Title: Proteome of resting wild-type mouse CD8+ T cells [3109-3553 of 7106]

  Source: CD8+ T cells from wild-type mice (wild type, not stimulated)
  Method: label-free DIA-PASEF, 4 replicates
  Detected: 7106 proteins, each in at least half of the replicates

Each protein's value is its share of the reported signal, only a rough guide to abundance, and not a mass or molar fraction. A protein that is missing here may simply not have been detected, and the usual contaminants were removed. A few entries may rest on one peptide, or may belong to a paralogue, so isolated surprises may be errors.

  Timm17b (Mitochondrial import inner membrane translocase subunit Tim17-B): 45 ppm
  Tmem201 (Transmembrane protein 201): 45 ppm
  Ccnt1 (Cyclin-T1): 45 ppm
  Srpra (Signal recognition particle receptor subunit alpha): 45 ppm
  Emc4 (ER membrane protein complex subunit 4): 45 ppm
  Mios (GATOR2 complex protein MIOS): 45 ppm
  Slc25a51 (Mitochondrial nicotinamide adenine dinucleotide transporter SLC25A51): 45 ppm
  Mau2 (MAU2 chromatid cohesion factor homolog): 45 ppm
  Ahdc1 (Transcription factor Gibbin): 45 ppm
  Qki (KH domain-containing RNA-binding protein QKI): 45 ppm
  Tasor (Protein TASOR): 45 ppm
  Sirt2 (NAD-dependent protein deacetylase sirtuin-2): 45 ppm
  Ahcyl1 (S-adenosylhomocysteine hydrolase-like protein 1): 45 ppm
  Pdpk1 (3-phosphoinositide-dependent protein kinase 1): 45 ppm
  Arl5a (ADP-ribosylation factor-like protein 5A): 45 ppm
  Galnt2 (Polypeptide N-acetylgalactosaminyltransferase 2): 45 ppm
  Gpaa1 (GPI-anchor transamidase component GPAA1): 45 ppm
  Osbpl8 (Oxysterol-binding protein-related protein 8): 45 ppm
  Mrps9 (Small ribosomal subunit protein uS9m): 45 ppm
  Cdc16 (Cell division cycle protein 16 homolog): 44 ppm
  Thap11 (THAP domain-containing protein 11): 44 ppm
  Ddx49 (Probable ATP-dependent RNA helicase DDX49): 44 ppm
  Tia1 (Cytotoxic granule associated RNA binding protein TIA1): 44 ppm
  Wdr76 (WD repeat-containing protein 76): 44 ppm
  Vps16 (Vacuolar protein sorting-associated protein 16 homolog): 44 ppm
  Actr1b (Beta-centractin): 44 ppm
  Mfsd10 (Major facilitator superfamily domain-containing protein 10): 44 ppm
  Scamp2 (Secretory carrier-associated membrane protein 2): 44 ppm
  Zfand6 (AN1-type zinc finger protein 6): 44 ppm
  Ccnk (Cyclin-K): 44 ppm
  Txnl4a (Thioredoxin-like protein 4A): 44 ppm
  Mthfsl (5-formyltetrahydrofolate cyclo-ligase): 44 ppm
  Fhl3 (Four and a half LIM domains protein 3): 44 ppm
  Mtch1 (Mitochondrial carrier homolog 1): 44 ppm
  Galt (Galactose-1-phosphate uridylyltransferase): 44 ppm
  Senp3 (Sentrin-specific protease 3): 44 ppm
  Gtpbp3 (5-taurinomethyluridine-[tRNA] synthase subunit GTPB3, mitochondrial): 44 ppm
  Nosip (Nitric oxide synthase-interacting protein): 44 ppm
  Wdr4 (tRNA (guanine-N(7)-)-methyltransferase non-catalytic subunit WDR4): 44 ppm
  Mrpl50 (Large ribosomal subunit protein mL50): 44 ppm
  Maz (Myc-associated zinc finger protein): 44 ppm
  Mbd1 (Methyl-CpG-binding domain protein 1): 44 ppm
  Chd2 (Chromodomain-helicase-DNA-binding protein 2): 44 ppm
  Plbd1 (Phospholipase B-like 1): 44 ppm
  Rnaseh2a (Ribonuclease H2 subunit A): 44 ppm
  Map4k2 (Mitogen-activated protein kinase kinase kinase kinase 2): 44 ppm
  Taf10 (Transcription initiation factor TFIID subunit 10): 44 ppm
  Rai1 (Retinoic acid-induced protein 1): 44 ppm
  Tut1 (Speckle targeted PIP5K1A-regulated poly(A) polymerase): 44 ppm
  Adgre5 (Adhesion G protein-coupled receptor E5): 44 ppm
  Krt8 (Keratin, type II cytoskeletal 8): 44 ppm
  Ndufaf1 (Complex I intermediate-associated protein 30, mitochondrial): 44 ppm
  Fdx1 (Adrenodoxin, mitochondrial): 44 ppm
  Washc2 (WASH complex subunit 2): 44 ppm
  Dctn4 (Dynactin subunit 4): 43 ppm
  Cox7a2l (Cytochrome c oxidase subunit 7A2-like, mitochondrial): 43 ppm
  Hdac4 (Histone deacetylase 4): 43 ppm
  Trappc4 (Trafficking protein particle complex subunit 4): 43 ppm
  Opa3 (Optic atrophy 3 protein homolog): 43 ppm
  Saa3 (Serum amyloid A-3 protein): 43 ppm
  Syne1 (Spectrin repeat containing, nuclear envelope 1): 43 ppm
  Mrpl39 (Large ribosomal subunit protein mL39): 43 ppm
  Urb1 (Nucleolar pre-ribosomal-associated protein 1): 43 ppm
  Ier3ip1 (Immediate early response 3-interacting protein 1): 43 ppm
  Spout1 (28S rRNA (uridine-N(3))-methyltransferase): 43 ppm
  Zzef1 (Zinc finger, ZZ-type with EF hand domain 1): 43 ppm
  Fxn (Frataxin, mitochondrial): 43 ppm
  Actr5 (Actin-related protein 5): 43 ppm
  Eml2 (Echinoderm microtubule-associated protein-like 2): 43 ppm
  Qtrt2 (Queuine tRNA-ribosyltransferase accessory subunit 2): 43 ppm
  Rab2b (Ras-related protein Rab-2B): 43 ppm
  Mvp (Major vault protein): 43 ppm
  Atg5 (Autophagy protein 5): 43 ppm
  Cpt2 (Carnitine O-palmitoyltransferase 2, mitochondrial): 43 ppm
  H2bc14 (Histone H2B type 1-M): 43 ppm
  Leprotl1 (Leptin receptor overlapping transcript-like 1): 43 ppm
  Tbl2 (Transducin beta-like protein 2): 43 ppm
  Kdm2a (Lysine (K)-specific demethylase 2A): 43 ppm
  Sec16a (Protein transport protein Sec16A): 43 ppm
  Tlk2 (Tousled-like kinase 2 (Arabidopsis)): 43 ppm
  Scrn2 (Secernin-2): 43 ppm
  Ube4b (Ubiquitin conjugation factor E4 B): 43 ppm
  Rbbp6 (E3 ubiquitin-protein ligase RBBP6): 43 ppm
  Bod1l (Biorientation of chromosomes in cell division protein 1-like 1): 43 ppm
  Elf4 (ETS-related transcription factor Elf-4): 43 ppm
  Dtymk (Thymidylate kinase): 43 ppm
  Cdk5 (Cyclin-dependent kinase 5): 43 ppm
  Exoc4 (Exocyst complex component 4): 43 ppm
  Wrnip1 (ATPase WRNIP1): 43 ppm
  Svil (Supervillin): 43 ppm
  Fto (Alpha-ketoglutarate-dependent dioxygenase FTO): 43 ppm
  Smim20 (Small integral membrane protein 20): 43 ppm
  Trmt1 (tRNA (guanine(26)-N(2))-dimethyltransferase): 43 ppm
  Abhd11 (sn-1-specific diacylglycerol lipase ABHD11): 43 ppm
  Birc2 (Baculoviral IAP repeat-containing protein 2): 42 ppm
  Mrpl44 (Large ribosomal subunit protein mL44): 42 ppm
  Gnpda2 (Glucosamine-6-phosphate deaminase 2): 42 ppm
  Nfatc1 (Nuclear factor of activated T cells, cytoplasmic, calcineurin dependent 1): 42 ppm
  Dpp7 (Dipeptidyl peptidase 2): 42 ppm
  Mpp1 (55 kDa erythrocyte membrane protein): 42 ppm
  Syne2 (Nesprin-2): 42 ppm
  Prrc2b (Proline-rich coiled-coil 2B): 42 ppm
  Ints9 (Integrator complex subunit 9): 42 ppm
  Tbcc (Tubulin-specific chaperone C): 42 ppm
  Trim12c (Tripartite motif-containing 12C): 42 ppm
  Mapk3 (Mitogen-activated protein kinase 3): 42 ppm
  Prrc2a (Protein PRRC2A): 42 ppm
  Sde2 (Splicing regulator SDE2): 42 ppm
  Ube2r2 (Ubiquitin-conjugating enzyme E2 R2): 42 ppm
  Phf14 (PHD finger protein 14): 42 ppm
  Ccdc127 (Coiled-coil domain-containing protein 127): 42 ppm
  Cdk4 (Cyclin-dependent kinase 4): 42 ppm
  Hid1 (Protein HID1): 42 ppm
  Far1 (Fatty acyl-CoA reductase 1): 42 ppm
  Washc5 (WASH complex subunit 5): 42 ppm
  Gmeb2 (Glucocorticoid modulatory element-binding protein 2): 42 ppm
  Lemd3 (Inner nuclear membrane protein Man1): 42 ppm
  Cript (Cysteine-rich PDZ-binding protein): 42 ppm
  Crtc3 (CREB-regulated transcription coactivator 3): 42 ppm
  Tent4b (Terminal nucleotidyltransferase 4B): 42 ppm
  Tamm41 (Phosphatidate cytidylyltransferase, mitochondrial): 42 ppm
  Tle4 (Transducin-like enhancer protein 4): 42 ppm
  Ugp2 (UTP--glucose-1-phosphate uridylyltransferase): 42 ppm
  Dbt (Lipoamide acyltransferase component of branched-chain alpha-keto acid dehydrogenase complex, mitochondrial): 42 ppm
  Lamtor1 (Ragulator complex protein LAMTOR1): 42 ppm
  Dr1 (Protein Dr1): 42 ppm
  Cyb5r1 (NADH-cytochrome b5 reductase 1): 42 ppm
  Cisd3 (CDGSH iron-sulfur domain-containing protein 3, mitochondrial): 42 ppm
  Traf2 (TNF receptor-associated factor 2): 42 ppm
  Rtf2 (Replication termination factor 2): 42 ppm
  Nvl (Nuclear valosin-containing protein-like): 41 ppm
  Fdx2 (Ferredoxin-2, mitochondrial): 41 ppm
  Epb41l2 (Epb4.1l2 protein): 41 ppm
  Tanc1 (Protein TANC1): 41 ppm
  Mix23 (Protein MIX23): 41 ppm
  Ints6 (Integrator complex subunit 6): 41 ppm
  Sigmar1 (Sigma non-opioid intracellular receptor 1): 41 ppm
  Srl (Sarcalumenin): 41 ppm
  Psen1 (Presenilin-1): 41 ppm
  Slc39a7 (Zinc transporter SLC39A7): 41 ppm
  Slk (STE20-like serine/threonine-protein kinase): 41 ppm
  Snrnp27 (U4/U6.U5 small nuclear ribonucleoprotein 27 kDa protein): 41 ppm
  Frmd8 (FERM domain-containing protein 8): 41 ppm
  Pop7 (Ribonuclease P protein subunit p20): 41 ppm
  Cd1d1 (CD1d1 antigen): 41 ppm
  Med30 (Mediator of RNA polymerase II transcription subunit 30): 41 ppm
  Pcyox1 (Prenylcysteine oxidase 1): 41 ppm
  Elf2 (ETS-related transcription factor Elf-2): 41 ppm
  Tada2b (Transcriptional adapter): 41 ppm
  Endog (Endonuclease G, mitochondrial): 41 ppm
  Irgq (Immunity-related GTPase family Q protein): 41 ppm
  Tex264 (Testis-expressed protein 264 homolog): 41 ppm
  Amdhd2 (N-acetylglucosamine-6-phosphate deacetylase): 41 ppm
  Ep400 (E1A-binding protein p400): 41 ppm
  Hspbap1 (HSPB1-associated protein 1): 41 ppm
  Vamp4 (Vesicle-associated membrane protein 4): 41 ppm
  Emc3 (ER membrane protein complex subunit 3): 41 ppm
  Eif4g3 (Eukaryotic translation initiation factor 4 gamma, 3): 41 ppm
  Irf2bp1 (Interferon regulatory factor 2-binding protein 1): 41 ppm
  Ssh2 (Protein phosphatase Slingshot homolog 2): 41 ppm
  Hsf1 (Heat shock factor protein 1): 41 ppm
  Dcp1a (mRNA-decapping enzyme 1A): 41 ppm
  Fam20b (Glycosaminoglycan xylosylkinase): 41 ppm
  Arl2 (ADP-ribosylation factor-like protein 2): 41 ppm
  Rabggta (Geranylgeranyl transferase type-2 subunit alpha): 41 ppm
  Pold2 (DNA polymerase delta subunit 2): 41 ppm
  Abraxas1 (BRCA1-A complex subunit Abraxas 1): 41 ppm
  Acox3 (Peroxisomal acyl-coenzyme A oxidase 3): 41 ppm
  Gosr1 (Golgi SNAP receptor complex member 1): 41 ppm
  Cebpz (CCAAT/enhancer binding protein zeta): 41 ppm
  Faah (Fatty-acid amide hydrolase 1): 41 ppm
  Plaat3 (Phospholipase A and acyltransferase 3): 41 ppm
  Dhfr (Dihydrofolate reductase): 41 ppm
  Slmap (Sarcolemmal membrane-associated protein): 41 ppm
  Slfn5 (Schlafen family member 5): 41 ppm
  Smim8 (Small integral membrane protein 8): 41 ppm
  Pten (Phosphatidylinositol 3,4,5-trisphosphate 3-phosphatase and dual-specificity protein phosphatase PTEN): 41 ppm
  Gramd1a (Protein Aster-A): 41 ppm
  2310022A10Rik (RIKEN cDNA 2310022A10 gene): 41 ppm
  Pex11b (Peroxisomal membrane protein 11B): 41 ppm
  Aspscr1 (Tether containing UBX domain for GLUT4): 41 ppm
  Ca2 (Carbonic anhydrase 2): 41 ppm
  Pcyt2 (Ethanolamine-phosphate cytidylyltransferase): 41 ppm
  Mideas (Mitotic deacetylase associated SANT domain protein): 41 ppm
  Atf7ip (Activating transcription factor 7-interacting protein 1): 41 ppm
  Rnf7 (RING-box protein 2): 41 ppm
  Zhx2 (Zinc fingers and homeoboxes protein 2): 41 ppm
  Asf1a (Histone chaperone ASF1A): 41 ppm
  Rbm34 (RNA-binding protein 34): 41 ppm
  Msi2 (RNA-binding protein Musashi homolog 2): 41 ppm
  Xrn1 (5'-3' exoribonuclease 1): 41 ppm
  Snx17 (Sorting nexin-17): 41 ppm
  Dennd10 (DENN domain-containing protein 10): 41 ppm
  Uba52 (Ubiquitin-ribosomal protein eL40 fusion protein): 41 ppm
  Kif21b (Kinesin family member 21B): 40 ppm
  Mrps18b (Small ribosomal subunit protein mS40): 40 ppm
  Nab1 (NGFI-A-binding protein 1): 40 ppm
  Sp140 (Sp140 nuclear body protein): 40 ppm
  Gne (Bifunctional UDP-N-acetylglucosamine 2-epimerase/N-acetylmannosamine kinase): 40 ppm
  Eif2d (Eukaryotic translation initiation factor 2D): 40 ppm
  Hscb (HscB iron-sulfur cluster co-chaperone): 40 ppm
  Tmppe (Transmembrane protein with metallophosphoesterase domain): 40 ppm
  Paip1 (Polyadenylate-binding protein-interacting protein 1): 40 ppm
  Rbm33 (RNA-binding protein 33): 40 ppm
  Terf1 (Telomeric repeat-binding factor 1): 40 ppm
  Cdk19 (Cyclin-dependent kinase 19): 40 ppm
  Ints7 (Integrator complex subunit 7): 40 ppm
  Ddx55 (ATP-dependent RNA helicase DDX55): 40 ppm
  Pik3r4 (Phosphoinositide 3-kinase regulatory subunit 4): 40 ppm
  Pfkfb3 (6-phosphofructo-2-kinase/fructose-2,6-biphosphatase 3): 40 ppm
  Zcrb1 (Zinc finger CCHC-type and RNA-binding motif-containing protein 1): 40 ppm
  Pag1 (Phosphoprotein associated with glycosphingolipid-enriched microdomains 1): 40 ppm
  Rpap3 (RNA polymerase II-associated protein 3): 40 ppm
  Dnajc5 (DnaJ homolog subfamily C member 5): 40 ppm
  Elp3 (Elongator complex protein 3): 40 ppm
  Prc1 (Protein regulator of cytokinesis 1): 40 ppm
  Gemin5 (Gem nuclear organelle associated protein 5): 40 ppm
  Idnk (Probable gluconokinase): 40 ppm
  Mrpl28 (Large ribosomal subunit protein bL28m): 40 ppm
  Hide1 (Protein HIDE1): 40 ppm
  Bcl7c (B-cell CLL/lymphoma 7 protein family member C): 40 ppm
  Emc7 (Endoplasmic reticulum membrane protein complex subunit 7): 40 ppm
  Ptcd3 (Small ribosomal subunit protein mS39): 40 ppm
  Mrpl27 (Large ribosomal subunit protein bL27m): 40 ppm
  Tut4 (Terminal uridylyltransferase 4): 40 ppm
  Hmgn1 (Non-histone chromosomal protein HMG-14): 40 ppm
  Traf1 (TNF receptor-associated factor 1): 40 ppm
  Mrpl21 (Large ribosomal subunit protein bL21m): 40 ppm
  Ccdc22 (Coiled-coil domain-containing protein 22): 40 ppm
  Map2k3 (Dual specificity mitogen-activated protein kinase kinase 3): 40 ppm
  Nisch (Nischarin): 40 ppm
  Otud6b (Deubiquitinase OTUD6B): 40 ppm
  Pfkm (ATP-dependent 6-phosphofructokinase, muscle type): 40 ppm
  Cab39l (Calcium-binding protein 39-like): 40 ppm
  Agpat1 (1-acyl-sn-glycerol-3-phosphate acyltransferase alpha): 40 ppm
  Tradd (Tumor necrosis factor receptor type 1-associated DEATH domain protein): 40 ppm
  Ints5 (Integrator complex subunit 5): 40 ppm
  Spg7 (Mitochondrial inner membrane m-AAA protease component paraplegin): 40 ppm
  Vezf1 (Vascular endothelial zinc finger 1): 40 ppm
  Smap1 (Stromal membrane-associated protein 1): 40 ppm
  Gpalpp1 (GPALPP motifs-containing protein 1): 40 ppm
  Rps6ka4 (Ribosomal protein S6 kinase alpha-4): 40 ppm
  Jakmip1 (Janus kinase and microtubule-interacting protein 1): 40 ppm
  Nubp1 (Cytosolic Fe-S cluster assembly factor NUBP1): 40 ppm
  Rin3 (Ras and Rab interactor 3): 40 ppm
  Ppp1r10 (Serine/threonine-protein phosphatase 1 regulatory subunit 10): 39 ppm
  Alad (Delta-aminolevulinic acid dehydratase): 39 ppm
  Prr14 (Proline-rich protein 14): 39 ppm
  Zbed5 (Coiled-coil-helix-coiled-coil-helix domain containing 2-like): 39 ppm
  Mff (Mitochondrial fission factor): 39 ppm
  Ctu2 (Cytoplasmic tRNA 2-thiolation protein 2): 39 ppm
  Cntrl (Centriolin): 39 ppm
  Card11 (Caspase recruitment domain-containing protein 11): 39 ppm
  Adar (Double-stranded RNA-specific adenosine deaminase): 39 ppm
  Ints8 (Integrator complex subunit 8): 39 ppm
  Setd1a (Histone-lysine N-methyltransferase SETD1A): 39 ppm
  Stx8 (Syntaxin-8): 39 ppm
  Sephs2 (Selenide, water dikinase 2): 39 ppm
  Pygl (Glycogen phosphorylase, liver form): 39 ppm
  Cenpe (Centromere protein E): 39 ppm
  Snap23 (Synaptosomal-associated protein 23): 39 ppm
  Ppip5k2 (Inositol hexakisphosphate and diphosphoinositol-pentakisphosphate kinase 2): 39 ppm
  Phf23 (PHD finger protein 23): 39 ppm
  Stn1 (CST complex subunit STN1): 39 ppm
  Nom1 (Nucleolar MIF4G domain-containing protein 1): 39 ppm
  Gpatch1 (G patch domain-containing protein 1): 39 ppm
  Snip1 (Smad nuclear-interacting protein 1): 39 ppm
  Clptm1l (Lipid scramblase CLPTM1L): 39 ppm
  Ptpn12 (Tyrosine-protein phosphatase non-receptor type 12): 39 ppm
  Mapk8 (Stress-activated protein kinase JNK): 39 ppm
  Cep43 (Centrosomal protein 43): 39 ppm
  Gle1 (mRNA export factor GLE1): 39 ppm
  Man2b1 (Lysosomal alpha-mannosidase): 39 ppm
  Polr3a (DNA-directed RNA polymerase subunit): 39 ppm
  Mcrip1 (Mapk-regulated corepressor-interacting protein 1): 39 ppm
  Retreg3 (Reticulophagy regulator 3): 39 ppm
  Usp19 (Ubiquitin carboxyl-terminal hydrolase 19): 39 ppm
  Dhx30 (ATP-dependent RNA helicase DHX30): 39 ppm
  Cdkn2aipnl (CDKN2AIP N-terminal-like protein): 39 ppm
  Eloa (Elongin-A): 39 ppm
  Efl1 (Elongation factor-like GTPase 1): 39 ppm
  Wiz (Widely-interspaced zinc finger motifs): 39 ppm
  Galns (N-acetylgalactosamine-6-sulfatase): 39 ppm
  Ssr3 (Translocon-associated protein subunit gamma): 39 ppm
  Rwdd4 (RWD domain-containing protein 4): 39 ppm
  Nme4 (Nucleoside diphosphate kinase, mitochondrial): 39 ppm
  Spag9 (C-Jun-amino-terminal kinase-interacting protein 4): 39 ppm
  Meaf6 (Chromatin modification-related protein MEAF6): 39 ppm
  Pold3 (DNA polymerase delta subunit 3): 39 ppm
  Dpm3 (Dolichol-phosphate mannosyltransferase subunit 3): 39 ppm
  Hemk2 (Methyltransferase HEMK2): 39 ppm
  Nemf (Ribosome quality control complex subunit NEMF): 39 ppm
  Epn1 (Epsin-1): 39 ppm
  Atg7 (Ubiquitin-like modifier-activating enzyme ATG7): 38 ppm
  Tmem9b (Transmembrane protein 9B): 38 ppm
  Rabgap1 (Rab GTPase-activating protein 1): 38 ppm
  Pxn (Paxillin): 38 ppm
  Atg12 (Ubiquitin-like protein ATG12): 38 ppm
  Zmynd8 (Zinc finger, MYND-type containing 8): 38 ppm
  Baz1a (Bromodomain adjacent to zinc finger domain 1A): 38 ppm
  Golga3 (Golgi autoantigen, golgin subfamily a, 3): 38 ppm
  Plekha2 (Pleckstrin homology domain-containing family A member 2): 38 ppm
  Tspan14 (Tetraspanin-14): 38 ppm
  Ccdc137 (Coiled-coil domain-containing protein 137): 38 ppm
  Cryzl1 (Quinone oxidoreductase-like protein 1): 38 ppm
  Rpp38 (Ribonuclease P protein subunit p38): 38 ppm
  Tecpr1 (Tectonin beta-propeller repeat-containing protein 1): 38 ppm
  Ktn1 (Kinectin 1): 38 ppm
  Jpt2 (Jupiter microtubule associated homolog 2): 38 ppm
  Daxx (Death domain-associated protein 6): 38 ppm
  Q80WR5 (UPF0688 protein C1orf174 homolog): 38 ppm
  Cnot7 (CCR4-NOT transcription complex subunit 7): 38 ppm
  Osbpl9 (Oxysterol-binding protein-related protein 9): 38 ppm
  Mrps14 (Small ribosomal subunit protein uS14m): 38 ppm
  Hectd1 (E3 ubiquitin-protein ligase): 38 ppm
  Carmil2 (Capping protein regulator and myosin 1 linker 2): 38 ppm
  Mrpl1 (Large ribosomal subunit protein uL1m): 38 ppm
  Ddx51 (ATP-dependent RNA helicase DDX51): 38 ppm
  Xpo6 (Exportin-6): 38 ppm
  Q8K039 (Uncharacterized protein KIAA1143 homolog): 38 ppm
  Galnt7 (N-acetylgalactosaminyltransferase 7): 38 ppm
  Fmr1 (Fragile X messenger ribonucleoprotein 1): 38 ppm
  Nipbl (Nipped-B-like protein): 38 ppm
  Coa7 (Cytochrome c oxidase assembly factor 7): 38 ppm
  Nt5c2 (Cytosolic purine 5'-nucleotidase): 38 ppm
  Polr1a (DNA-directed RNA polymerase I subunit RPA1): 38 ppm
  Tnip1 (TNFAIP3-interacting protein 1): 38 ppm
  Mrps18c (Small ribosomal subunit protein bS18m): 38 ppm
  Atp6v1d (V-type proton ATPase subunit D): 38 ppm
  Timm23 (Translocase of inner mitochondrial membrane 23): 38 ppm
  Psd4 (PH and SEC7 domain-containing protein 4): 38 ppm
  Jtb (Protein JTB): 38 ppm
  Dis3l2 (DIS3-like exonuclease 2): 38 ppm
  Lemd2 (LEM domain-containing protein 2): 38 ppm
  Ndc1 (Nucleoporin NDC1): 38 ppm
  Dhx29 (ATP-dependent RNA helicase DHX29): 38 ppm
  Pop1 (Processing of precursor 1, ribonuclease P/MRP family, (S. cerevisiae)): 38 ppm
  Mien1 (Migration and invasion enhancer 1): 38 ppm
  Itpr2 (Inositol 1,4,5-trisphosphate-gated calcium channel ITPR2): 38 ppm
  Cdc34 (Ubiquitin-conjugating enzyme E2 R1): 38 ppm
  Casc3 (Protein CASC3): 38 ppm
  Reps1 (RalBP1-associated Eps domain-containing protein 1): 38 ppm
  Fam114a2 (Protein FAM114A2): 37 ppm
  Ptpn22 (Tyrosine-protein phosphatase non-receptor type 22): 37 ppm
  Znf652 (Zinc finger protein 652): 37 ppm
  Mettl13 (eEF1A lysine and N-terminal methyltransferase): 37 ppm
  Ptrh2 (Peptidyl-tRNA hydrolase 2, mitochondrial): 37 ppm
  Sema4a (Semaphorin-4A): 37 ppm
  Jak3 (Tyrosine-protein kinase JAK3): 37 ppm
  Fkbp2 (Peptidyl-prolyl cis-trans isomerase FKBP2): 37 ppm
  Ercc2 (General transcription and DNA repair factor IIH helicase subunit XPD): 37 ppm
  Cep250 (Centrosome-associated protein CEP250): 37 ppm
  Tubb2a (Tubulin beta-2A chain): 37 ppm
  Unc45a (Protein unc-45 homolog A): 37 ppm
  Fxyd5 (FXYD domain-containing ion transport regulator 5): 37 ppm
  Aacs (Acetoacetyl-CoA synthetase): 37 ppm
  Ftsj1 (tRNA (cytidine(32)/guanosine(34)-2'-O)-methyltransferase): 37 ppm
  Terf2ip (Telomeric repeat-binding factor 2-interacting protein 1): 37 ppm
  Polr1d (DNA-directed RNA polymerases I and III subunit RPAC2): 37 ppm
  Atpif1 (ATP synthase F1 subunit epsilon): 37 ppm
  Elp2 (Elongator complex protein 2): 37 ppm
  Atxn2 (Ataxin-2): 37 ppm
  Ntan1 (Protein N-terminal asparagine amidohydrolase): 37 ppm
  Iba57 (Iron-sulfur cluster assembly factor IBA57, mitochondrial): 37 ppm
  Ergic3 (Endoplasmic reticulum-Golgi intermediate compartment protein 3): 37 ppm
  Tnrc6b (Trinucleotide repeat-containing gene 6B protein): 37 ppm
  Hmgn5 (High mobility group nucleosome-binding domain-containing protein 5): 37 ppm
  Unc119b (Protein unc-119 homolog B): 37 ppm
  Ddx31 (ATP-dependent DNA helicase DDX31): 37 ppm
  Champ1 (Chromosome alignment-maintaining phosphoprotein 1): 37 ppm
  Ptpn23 (Tyrosine-protein phosphatase non-receptor type 23): 37 ppm
  Urod (Uroporphyrinogen decarboxylase): 37 ppm
  Alg2 (Alpha-1,3/1,6-mannosyltransferase ALG2): 37 ppm
  Jade2 (E3 ubiquitin-protein ligase Jade-2): 37 ppm
  Clec2d (C-type lectin domain family 2 member D): 37 ppm
  Dyrk1a (Dual specificity tyrosine-phosphorylation-regulated kinase 1A): 37 ppm
  Msl1 (Male-specific lethal 1 homolog): 37 ppm
  Itpkb (Kinase): 37 ppm
  Sdad1 (Protein SDA1 homolog): 37 ppm
  Smad3 (Mothers against decapentaplegic homolog 3): 37 ppm
  Brd9 (Bromodomain-containing protein 9): 37 ppm
  Ctu1 (Cytoplasmic tRNA 2-thiolation protein 1): 37 ppm
  Blvrb (Flavin reductase (NADPH)): 37 ppm
  Mrps27 (Small ribosomal subunit protein mS27): 37 ppm
  Nab2 (NGFI-A-binding protein 2): 37 ppm
  Trappc8 (Trafficking protein particle complex 8): 37 ppm
  Cmss1 (Protein CMSS1): 37 ppm
  Brd3 (Bromodomain-containing protein 3): 37 ppm
  Gphn (Gephyrin): 37 ppm
  Gnl1 (Guanine nucleotide-binding protein-like 1): 37 ppm
  Scarb2 (Lysosome membrane protein 2): 37 ppm
  Nudt9 (ADP-ribose pyrophosphatase, mitochondrial): 36 ppm
  Pogz (Pogo transposable element with ZNF domain): 36 ppm
  Rnaseh1 (Ribonuclease H1): 36 ppm
  Igf2r (Cation-independent mannose-6-phosphate receptor): 36 ppm
  Papss1 (Bifunctional 3'-phosphoadenosine 5'-phosphosulfate synthase 1): 36 ppm
  Chmp6 (Charged multivesicular body protein 6): 36 ppm
  Slc7a5 (Large neutral amino acids transporter small subunit 1): 36 ppm
  Znf800 (Zinc finger protein 800): 36 ppm
  Pou2f2 (POU domain, class 2, transcription factor 2): 36 ppm
  Surf1 (Surfeit locus protein 1): 36 ppm
  Avl9 (Late secretory pathway protein AVL9 homolog): 36 ppm
  Mrpl18 (Large ribosomal subunit protein uL18m): 36 ppm
  H2-T23 (H-2 class I histocompatibility antigen, D-37 alpha chain): 36 ppm
  Tapt1 (Transmembrane anterior posterior transformation protein 1): 36 ppm
  Xpo4 (Exportin-4): 36 ppm
  Cetn3 (Centrin-3): 36 ppm
  Taf7 (Transcription initiation factor TFIID subunit 7): 36 ppm
  Cpm (Carboxypeptidase M): 36 ppm
  Apip (Methylthioribulose-1-phosphate dehydratase): 36 ppm
  Lat (Linker for activation of T-cells family member 1): 36 ppm
  Usp10 (Ubiquitin carboxyl-terminal hydrolase 10): 36 ppm
  Gigyf1 (GRB10-interacting GYF protein 1): 36 ppm
  Myo18a (Unconventional myosin-XVIIIa): 36 ppm
  Becn1 (Beclin-1): 36 ppm
  Camk1d (Calcium/calmodulin-dependent protein kinase type 1D): 36 ppm
  Tubg1 (Tubulin gamma-1 chain): 36 ppm
  Kyat1 (Kynurenine--oxoglutarate transaminase 1): 36 ppm
  Zcchc17 (Zinc finger CCHC domain-containing protein 17): 36 ppm
  Zfp953 (Zinc finger protein 953): 36 ppm
  Rif1 (Telomere-associated protein RIF1): 36 ppm
  Mrpl13 (Large ribosomal subunit protein uL13m): 36 ppm
  Zfp384 (Zinc finger protein 384): 36 ppm
  Pum2 (Pumilio RNA-binding family member 2): 36 ppm
  Mrpl2 (Large ribosomal subunit protein uL2m): 36 ppm
  Prex1 (Phosphatidylinositol 3,4,5-trisphosphate-dependent Rac exchanger 1 protein): 36 ppm
  Sco2 (Protein SCO2 homolog, mitochondrial): 36 ppm
  Rps6ka5 (Ribosomal protein S6 kinase alpha-5): 36 ppm
  Smc4 (Structural maintenance of chromosomes protein 4): 36 ppm
  Tm9sf4 (Transmembrane 9 superfamily member 4): 36 ppm
  Tmem71 (Transmembrane protein 71): 36 ppm
  S100a4 (Protein S100-A4): 36 ppm
  Ly6c2 (Lymphocyte antigen 6C2): 36 ppm
  Prkdc (DNA-dependent protein kinase catalytic subunit): 36 ppm
  Kpna6 (Importin subunit alpha-7): 36 ppm
  Cluh (Clustered mitochondria protein homolog): 36 ppm
  Fnbp4 (Formin-binding protein 4): 36 ppm
  Pcnt (Pericentrin): 36 ppm
  Ssbp3 (Single-stranded DNA-binding protein 3): 36 ppm
  Mtfr1l (Mitochondrial fission regulator 1-like): 36 ppm
  Trappc12 (Trafficking protein particle complex subunit 12): 36 ppm
  Dut (Deoxyuridine 5'-triphosphate nucleotidohydrolase): 36 ppm
  Dglucy (D-glutamate cyclase, mitochondrial): 36 ppm
  Scaf1 (Splicing factor, arginine/serine-rich 19): 36 ppm
  Bcl2 (Apoptosis regulator Bcl-2): 36 ppm